**Proteome of soleus muscle from sedentary wild-type male mice [1-262 of 4984]**

The soleus is a postural calf muscle. In mice it is rich in slow type I and oxidative type IIa fibres. Whole soleus muscles came from eight-month-old sedentary wild-type male mice, which served as controls in a study of an Orai1 G100S gain-of-function knock-in that models tubular aggregate myopathy.

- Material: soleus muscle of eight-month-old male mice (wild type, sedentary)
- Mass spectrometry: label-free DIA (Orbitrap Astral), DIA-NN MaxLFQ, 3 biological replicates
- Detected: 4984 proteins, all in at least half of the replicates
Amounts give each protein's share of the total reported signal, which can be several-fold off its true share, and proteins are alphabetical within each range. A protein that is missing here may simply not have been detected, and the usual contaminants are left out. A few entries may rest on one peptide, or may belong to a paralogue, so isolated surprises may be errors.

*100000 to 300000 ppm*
Myh6/Myh7 [Q02566].

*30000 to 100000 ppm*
Acta1 [P68134].

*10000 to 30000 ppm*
Actn1/Actn2 [Q7TPR4]; Fabp3 [P11404]; Gapdh [P16858]; Myh2 [G3UW82]; Myh3/Myh8/Myh6/… [P13541]; Myh4/Myh1 [Q5SX39]; Myh7b/Myh3/Myh8/… [A2AQP0]; Myh8/Myh6/Myh4/… [P13542]; Myl11 [P97457]; Myl3 [P09542].

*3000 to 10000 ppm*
Aco2 [Q99KI0]; Actn2 [Q9JI91]; Aldoa [P05064]; Atp2a1 [Q8R429]; Atp2a2/Atp2a1 [O55143]; Atp5f1a [Q03265]; Atp5f1b [P56480]; Ca3 [P16015]; Ckm [P07310]; Ckmt2 [Q6P8J7]; Eno3 [P21550]; H2bc7/H2bc9/H2bc21/… [P10853]; H4c1 [P62806]; Hba [P01942]; Hbb-b1/Hbb-b2 [P02088]; Hbb-bs [A8DUK4]; Idh2 [P54071]; Ldb3 [Q9JKS4]; Ldhb [P16125]; Mb [P04247]; Mdh1 [P14152]; Mdh2 [P08249]; Mybpc1 [A0A571BEN1]; Myh1 [Q5SX40].
Myh7 [Q91Z83]; Myl1 [P05977]; Myl2/Myl10 [P51667]; Slc25a4/Slc25a5/Slc25a31 [P48962]; Tnni2 [P13412]; Tnnt1 [O88346]; Tnnt3 [Q9QZ47]; Tpm1/Tpm2 [P58771]; Tpm2 [P58774].

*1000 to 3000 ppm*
Acaa2 [Q8BWT1]; Acadl [P51174]; Acadm [P45952]; Acadvl [P50544]; Acat1 [Q8QZT1]; Actn3/Actn1/Actn2 [O88990]; Ak1 [Q9R0Y5]; Alb [P07724]; Apobec2 [Q9WV35]; Atp2a3/Atp2a1 [Q64518]; Atp5f1c [Q91VR2]; Atp5mj [P56379]; Atp5pb [Q9CQQ7]; Atp5pd [Q9DCX2]; Atp5po [Q9DB20]; Ckmt1/Ckmt2 [P30275]; Col1a1 [P11087]; Col1a2 [Q01149].
Cox4i1 [P19783]; Cox6c [Q9CPQ1]; Cpt1b [Q924X2]; Cryab [P23927]; Cs [Q9CZU6]; Cyc1 [Q9D0M3]; Cycs [P62897]; Dcn [P28654]; Des [P31001]; Dhrs4 [Q99LB2]; Dlat [Q8BMF4]; Dld [O08749]; Dlst [Q9D2G2]; Eef1a1/Eef1a2 [P10126]; Etfa [Q99LC5]; Etfb [Q9DCW4]; Etfdh [Q921G7]; Fabp4 [P04117].
Flnc [Q8VHX6]; Fmod [P50608]; Got1 [P05201]; Got2 [P05202]; H1-2/H1-4/H1-1/… [P15864]; H3-5/H3c1/H3c2/… [P02301]; Hadha [Q8BMS1]; Hadhb [Q99JY0]; Hspa8 [P63017]; Idh3a [Q9D6R2]; Klhl41 [A2AUC9]; Lama2 [Q60675]; Ldha [P06151]; Myom1 [Q62234]; Myot [Q9JIF9]; Myoz1 [Q9JK37]; Myoz2 [Q9JJW5]; Ndufa4 [Q62425].
Ndufs1 [Q91VD9]; Neb [A0A571BF58]; Nipsnap2 [O55126]; Nme1/Nme2 [P15532]; Pdha1 [P35486]; Pdhb [Q9D051]; Pdlim5 [Q8CI51]; Pfkm [P47857]; Pgam2 [O70250]; Pgk1 [P09411]; Pgm1 [Q9D0F9]; Pkm [P52480]; Prph/Vim/Des [P15331]; Pygb/Pygl/Pygm [Q8CI94]; Pygm [Q9WUB3]; Rps27a [P62983]; Sepsecs [Q6P6M7]; Serpina1b/Serpina1c/Serpina1d [P22599].
Sfn/Ywhag/Ywhae/… [O70456]; Slc25a12 [Q8BH59]; Slc25a3 [Q8VEM8]; Sod1 [P08228]; Suclg1 [Q9WUM5]; Tnni1 [Q9WUZ5]; Tpi1 [P17751]; Tpm3/Tpm1/Tpm2 [P21107]; Ttn [A2ASS6]; Tuba3a/Tuba4a/Tuba8 [P05214]; Ugp2 [Q91ZJ5]; Uqcrb [Q9D855]; Uqcrc1 [Q9CZ13]; Uqcrc2 [Q9DB77]; Uqcrfs1 [Q9CR68]; Vdac1 [Q60932].

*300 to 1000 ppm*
Acads [Q07417]; Acsl1 [P41216]; Actb/Actg1 [P60710]; Actn4/Actn1/Actn2 [P57780]; Adss1 [P28650]; Ahnak [E9Q616]; Akr1b1 [P45376]; Aldh6a1 [Q9EQ20]; Ankrd2 [Q9WV06]; Anxa6 [P14824]; Apoa1 [Q00623]; Apoo [Q9DCZ4]; Atp1a3/Atp1a2/Atp1a1/… [Q6PIC6]; Atp1b1 [P14094]; Atp5f1d [Q9D3D9]; Atp5me [Q06185]; Atp5mf [P56135].
Bdh1 [Q80XN0]; Bgn [P28653]; Cand1 [Q6ZQ38]; Casq1 [O09165]; Casq2 [O09161]; Cavin1 [O54724]; Cfl1/Cfl2/Dstn [P18760]; Cfl2 [P45591]; Cisd1 [Q91WS0]; Ckap4 [Q8BMK4]; Col6a1 [Q04857]; Col6a3 [E9PWQ3]; Comp/Thbs4 [Q9R0G6]; Coq8a [Q60936]; Cox5b [P19536]; Crat [P47934]; Decr1 [Q9CQ62].
Eci1 [P42125]; Eef1a2 [P62631]; Eef2 [P58252]; Eno1 [P17182]; Eno2/Eno3 [P17183]; Fh [P97807]; Fhl1 [P97447]; Flnb/Flna/Flnc [Q80X90]; Fth1 [P09528]; Gatd3 [Q9D172]; Gpi [P06745]; Gsto1 [O09131]; Gyg1 [Q9R062]; H1-0 [P10922]; H1-4 [P43274]; Hadh [Q61425]; Hsp90aa1/Hsp90ab1 [P07901].
Hsp90ab1 [P11499]; Hspa1l/Hspa2/Hspa1b/… [P16627]; Hspa2/Hspa8 [P17156]; Hspa9 [P38647]; Hspb1 [P14602]; Hspb6 [Q5EBG6]; Hspb7 [P35385]; Hspd1 [P63038]; Idh3b [Q91VA7]; Idh3g [P70404]; Lgals1 [P16045]; Lmcd1 [Q8VEE1]; Lmna [P48678]; Macrod1 [Q922B1]; Mpc1 [P63030]; Mpc2 [Q9D023]; Mtco2 [P00405].
Mybpc2 [Q5XKE0]; Myl6b [Q8CI43]; Myom3 [A2ABU4]; Ndrg2 [Q9QYG0]; Ndufa10 [Q99LC3]; Ndufa12 [Q7TMF3]; Ndufa13 [Q9ERS2]; Ndufa6 [Q9CQZ5]; Ndufa7 [Q9Z1P6]; Ndufa8 [Q9DCJ5]; Ndufa9 [Q9DC69]; Ndufb11 [O09111]; Ndufb4 [Q9CQC7]; Ndufb6 [Q3UIU2]; Ndufc2 [Q9CQ54]; Ndufs2 [Q91WD5]; Ndufs3 [Q9DCT2].
Ndufs4 [Q9CXZ1]; Ndufs7 [Q9DC70]; Ndufv1 [Q91YT0]; Ndufv2 [Q9D6J6]; Nme2 [Q01768]; Obscn [A2AAJ9]; Ogdh [Q60597]; Oxct1 [Q9D0K2]; Park7 [Q99LX0]; Pebp1 [P70296]; Pfkl/Pfkm/Pfkp [P12382]; Pfn1 [P62962]; Pgk2/Pgk1 [P09041]; Phb1 [P67778]; Plec [Q9QXS1]; Ppia [P17742]; Prdx1 [P35700].
Prdx2 [Q61171]; Prdx3 [P20108]; Prdx5 [P99029]; Prelp [Q9JK53]; Pvalb [P32848]; Rtn2 [O70622]; Rtn4 [Q99P72]; Sdha [Q8K2B3]; Sdhb [Q9CQA3]; Slc25a11 [Q9CR62]; Smyd1 [P97443]; Sod2 [P09671]; Srl [Q7TQ48]; Sucla2 [Q9Z2I9]; Synpo2 [Q91YE8]; Tf [Q921I1]; Tmem38a [Q3TMP8].
Trim72 [Q1XH17]; Tuba4a [P68368]; Tubb4b/Tubb4a [P68372]; Tufm [Q8BFR5]; Uqcrq [Q9CQ69]; Vdac2 [Q60930]; Vdac3 [Q60931]; Vim/Des [P20152]; Ywhae [P62259]; Ywhag [P61982].

The top entry is a slow/cardiac-type myosin heavy chain group, and the leading proteins also include type IIa myosin-2, myoglobin, heart-type fatty acid-binding protein, slow troponin T and mitochondrial creatine kinase. Together these reflect the muscle's oxidative, slow-twitch character. Because the muscle is mixed, fast isoforms such as Atp2a1 and fast troponin I are still prominent. Several myosin heavy chain groups share peptides across isoforms, so the naming of individual genes is uncertain, and haemoglobin and albumin reflect blood in the tissue.